**Low-density lipoprotein receptor-related protein 4 (LRP4), Homo sapiens**

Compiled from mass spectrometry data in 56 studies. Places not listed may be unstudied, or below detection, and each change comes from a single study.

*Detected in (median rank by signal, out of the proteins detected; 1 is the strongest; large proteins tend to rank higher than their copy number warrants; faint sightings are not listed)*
  iPSC-derived midbrain progenitor cells — no. 1100 of 6700 (1 study)
  foreskin fibroblasts — no. 2700 of 9000 (1 study)
  embryoid bodies — no. 2600 of 7200 (1 study)
  prefrontal cortex — no. 3000 of 8500 (1 study)
  K029A cells — no. 2600 of 6600 (1 study)
  NT2-D1 cells — no. 2600 of 4800 (1 study)
  induced hepatocytes — no. 3200 of 5900 (1 study)
  brain — no. 3400 of 6300 (1 study)
  iPSC-derived astrocytes (Homo sapiens with JC polyomavirus) — no. 3800 of 7600 (1 study)
  Huh7 cells — no. 3900 of 7400 (1 study)
  GSC456 glioblastoma stem cells — no. 3900 of 7000 (1 study)
  A673 cells — no. 4000 of 6300 (1 study)
  embryonic stem cells — no. 4800 of 9000 (3 studies, 4400 to 6500)
  HAP1 cells — no. 4600 of 8300 (2 studies, 2700 to 6500)
  KYSE-270 cells — no. 4600 of 8300 (1 study)
  trophectoderm-like cells — no. 4800 of 8600 (1 study)
  SH-SY5Y cells — no. 5200 of 9400 (1 study)
  SW1463 cells — no. 5200 of 8600 (1 study)
  iPSC-derived cardiomyocytes — no. 5900 of 11000 (1 study)
  HepG2 cells — no. 5300 of 8200 (3 studies, 2800 to 5600)
  HCT116 cells — no. 6200 of 11000 (1 study)
  induced pluripotent stem cells — no. 5400 of 7900 (2 studies, 5400 to 5500)
  D283 Med cells — no. 6300 of 9600 (1 study)
  MDA-MB-468 cells — no. 6700 of 11000 (1 study)

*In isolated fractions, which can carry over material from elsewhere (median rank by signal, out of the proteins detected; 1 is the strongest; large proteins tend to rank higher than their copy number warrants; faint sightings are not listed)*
  HaCaT cells, cell surface — no. 260 of 1100 (1 study)

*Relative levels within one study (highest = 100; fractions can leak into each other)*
  autonomic ganglia cancer cell lines 100, bone cancer cell lines 87, esophagus cancer cell lines 76, soft tissue cancer cell lines 69, down to haematopoietic and lymphoid cancer cell lines 24
  embryoid bodies 100, foreskin fibroblasts 26, induced pluripotent stem cells 25
  foreskin fibroblasts 100, embryoid bodies 61, embryonic stem cells 43
  COG-LL-317 cells 100, CCRF-CEM cells 62, COG-LL-402h cells 54, TMD5 cells 46, down to COG-LL-332h cells 11

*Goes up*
  conditioned medium of human DiFi colorectal cancer cells; 3D bioreactor vs 2D plate culture, exomeres: 35-fold (n=3)
  embryoid bodies differentiated from human hi12 iPSCs vs human hi12 induced pluripotent stem cells; embryoid bodies vs iPSCs: 3.8-fold (n=3)
  embryoid bodies differentiated from human H9 embryonic stem cells vs human H9 embryonic stem cells; embryoid body differentiation vs undifferentiated stem cells: 1.4-fold (n=3)
  human HEK293T cells; chronic heat stress 39 °C for 4 days vs 37 °C, wild type: 2.1-fold (n=3)
  human embryonic stem cell-derived skeletal muscle myotubes (GENEA016 line) differentiated in culture; testosterone, follistatin and myokine cocktail combined vs untreated: 1.8-fold (n=3)
  human embryonic stem cell-derived skeletal muscle myotubes (GENEA016 line) differentiated in culture; follistatin vs untreated: 1.5-fold (n=3)
  human HT-1080 fibrosarcoma cells; RSL3 vs vehicle (DMSO): 1.5-fold (n=3)
  induced hepatocytes differentiated from human iPSCs in culture vs human induced pluripotent stem cells; induced hepatocytes vs iPSCs, both control: 2.5-fold (n=5)
  human hiPSC-derived Ngn2-induced neurons vs human hiPSCs; Ngn2-induced neurons (18 days) vs hiPSCs: 7.2-fold (n=2)
  human induced pluripotent stem cells 201B7 vs human dermal fibroblasts HDF1388 in culture; iPSC 201B7 vs parental dermal fibroblasts: 2.5-fold (n=3)
  human Ff-I01 iPSCs differentiated into hepatocyte-like cells in 2D culture; day 11 of differentiation vs day 0 iPSCs: 2-fold (n=3)
  human Ff-I01 iPSCs differentiated into hepatocyte-like cells in 2D culture; day 13 of differentiation vs day 0 iPSCs: 4.8-fold (n=3)
  human Ff-I01 iPSCs differentiated into hepatocyte-like cells in 2D culture; day 17 of differentiation vs day 0 iPSCs: 2.6-fold (n=2)
  human Ff-I01 iPSCs differentiated into hepatocyte-like cells in 2D culture; day 21 of differentiation vs day 0 iPSCs: 1.6-fold (n=3)
  early-stage non-small cell lung cancer tumours; squamous cell carcinoma vs adenocarcinoma: 1.4-fold (n=32)
  early-stage non-small cell lung cancer tumours; large cell neuroendocrine carcinoma vs adenocarcinoma: 2.4-fold (n=10)
  human OCI-Ly7 diffuse large B cell lymphoma cells; EZH2 inhibitor vs DMSO: 2.6-fold (n=4)
  human PaTu-8988T pancreatic cancer cells; 5 uM brequinar (24 h) vs DMSO: 1.8-fold (n=3)
  human SW1222 colorectal cancer cells; hypoxia vs normoxia, both at pH 7.4: 2-fold (n=3)

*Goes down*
  human A549 cells; influenza A virus infection (18 h) vs mock: quantified only in mock (n=3)
  cultured human cells (FamC set); Torin vs DMSO: 1.3-fold (n=4)
  human HEK293 cells; COX6B1 knockout vs wild type: 2-fold (n=3)
  human HepG2 hepatoma cells; diclofenac plus interleukin-6 vs interleukin-6 alone: 2.8-fold (n=3)
  human HMC3 microglial cells; narciclasine (24 h) vs DMSO: 2.1-fold (n=3)
  NP-40-insoluble fraction of human IMR90 lung fibroblasts; replicative senescent vs proliferative, both ATP-supplemented: 1.7-fold (n=4)
  NP-40-soluble fraction of human IMR90 lung fibroblasts; replicative senescent vs proliferative: 4-fold (n=4)
  NP-40-soluble fraction of human IMR90 lung fibroblasts; replicative senescent vs proliferative, both ATP-supplemented: 2.1-fold (n=4)
  total lysate of human IMR90 lung fibroblasts; replicative senescent vs proliferative: 1.9-fold (n=4)
  proliferative early-passage human IMR90 lung fibroblasts; serum starvation (0.01% FBS, 1 day) vs complete medium: 1.7-fold (n=3)
  human iPSC-derived cells carrying doxycycline-inducible NGN2, cultured feeder-free; day 7 of neuronal induction vs undifferentiated iPSCs: quantified only in iPSC (n=3)
  human iPSC-derived cells carrying doxycycline-inducible NGN2, cultured feeder-free; day 14 of neuronal induction vs undifferentiated iPSCs: 3.6-fold (n=3)
  human KOLF2.1J iPSCs differentiated into neurons in culture; day 7 of neuronal differentiation vs undifferentiated iPSCs: quantified only in day 0 (n=5)
  human KOLF2.1J iPSCs differentiated into neurons in culture; day 10 of neuronal differentiation vs undifferentiated iPSCs: quantified only in day 0 (n=5)
  human KOLF2.1J iPSCs differentiated into neurons in culture; day 14 of neuronal differentiation vs undifferentiated iPSCs: quantified only in day 0 (n=5)
  human KOLF2.1J iPSCs differentiated into neurons in culture; day 21 of neuronal differentiation vs undifferentiated iPSCs: quantified only in day 0 (n=5)
  human K029A melanoma cells; chronic BRAF-inhibitor resistant vs parental, both DMSO-treated: 6-fold (n=3)
  human SH-SY5Y neuroblastoma cells; differentiated vs undifferentiated, wild type: quantified only in Undiff WT (n=3)
  human SW1222 colorectal cancer cells; acidic pH 6.4 vs pH 7.4, both in hypoxia: 2.3-fold (n=3)
  human naive pluripotent stem cells differentiated in 2D culture toward trophectoderm; 2% DMSO vs N2B27 medium without DMSO: 2.5-fold

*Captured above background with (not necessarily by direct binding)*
  PhastID proximity-labeling streptavidin pull-downs from human A549 cells; wild-type KRAS PhastID pull-down vs no-bait control: quantified only in KRAS WT bait (n=3)
  PhastID proximity-labeling streptavidin pull-downs from human A549 cells; KRAS G12C PhastID pull-down vs no-bait control: quantified only in KRAS G12C bait (n=3)
  cell surface of human 293T cells; biotinylated glycoproteins vs non-biotinylated background, TECPR2 mutant cells: 120-fold (n=4)
  anti-FLAG pull-downs from human HEK293T cells; FLAG-USP19 pull-down vs FLAG-MXRA8 pull-down: quantified only in USP19 bait (n=4)
  streptavidin pull-downs from patient-derived glioblastoma culture U3017MG; endocytosed biotinylated capture vs control capture, hypoxia: 4.1-fold (n=3)

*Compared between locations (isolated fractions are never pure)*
  Homo sapiens A549 cells; late vs early endosomes, infected without amphotericin B: 2.3-fold lower (n=3)
  conditioned medium of human DiFi colorectal cancer cells; exomeres vs extracellular vesicle pellet, 3D culture: 12-fold higher (n=3)
  Homo sapiens; foreskin fibroblasts vs H9 embryonic stem cells: 2.2-fold higher (n=3)

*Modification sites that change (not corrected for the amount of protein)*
  K1777 ubiquitylation (GlyGly on lysine) (O75096): left atrial appendage tissue of patients undergoing cardiac valve surgery; atrial fibrillation vs sinus rhythm: 2.7-fold higher (n=3)
  S1417 phosphorylation (O75096): human ML-1 cells; 10% serum (10 min) vs untreated: 21-fold higher (n=4)
  S1887 phosphorylation (O75096): human PANC-1 pancreatic carcinoma cells; vvDD-IL2 vaccinia virus infection vs mock: 1.3-fold lower (n=4)
  S1887 phosphorylation (O75096): human pluripotent stem cells differentiating into cerebral organoids; 4 days vs 0 min of differentiation: 2.1-fold higher (n=4)
  S1887 phosphorylation (O75096): human pluripotent stem cells differentiating into cerebral organoids; 8 days vs 0 min of differentiation: 4.4-fold higher (n=4)